Prosbeta3, Proteasome subunit beta type-3 in Drosophila melanogaster

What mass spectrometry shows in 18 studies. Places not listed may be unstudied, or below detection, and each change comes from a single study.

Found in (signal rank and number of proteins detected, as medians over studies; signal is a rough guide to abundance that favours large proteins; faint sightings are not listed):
* preblastoderm embryo extract: no. 210 of 2500 (1 study)
* embryo: no. 360 of 1600 (1 study)
* S2R+ cells: no. 730 of 4200 (1 study)
* testis: no. 850 of 5700 (1 study)
* S2 cells (Drosophila melanogaster with Cricket paralysis virus): no. 530 of 1400 (1 study)
* S2 cells: no. 560 of 1400 (1 study)
* head: no. 1000 of 4600 (4 studies, 430 to 2100)
* midgut: no. 720 of 1400 (3 studies, 580 to 900)
* whole body: no. 1400 of 4900 (2 studies, 1300 to 1500)
* female reproductive tract: no. 990 of 1700 (1 study)
* male accessory gland: no. 1000 of 1500 (1 study)
* flight muscle: no. 1300 of 2200 (1 study)
* prepupa: no. 3100 of 6900 (1 study)

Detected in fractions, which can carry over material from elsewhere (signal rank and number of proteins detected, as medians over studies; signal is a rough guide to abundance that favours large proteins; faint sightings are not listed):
* L2-4 cells, cytoplasm: no. 210 of 3300 (1 study)
* L2-4 cells, membranes: no. 340 of 3900 (1 study)
* L2-4 cells, soluble nuclear extract: no. 390 of 3800 (1 study)
* L2-4 cells, chromatin: no. 400 of 3400 (1 study)

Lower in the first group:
* Fl(2)d knockdown vs lacZ control knockdown, in Drosophila S2R+ cells: 1.7× (n=4)

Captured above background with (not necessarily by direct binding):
* cytosolic V5-TurboID vs lacZ without TurboID, in NeutrAvidin pull-downs of biotinylated proteins from fat body of Drosophila melanogaster larvae 6 h after wing imaginal disc ablation: quantified only in cytosolic V5-TurboID (n=3)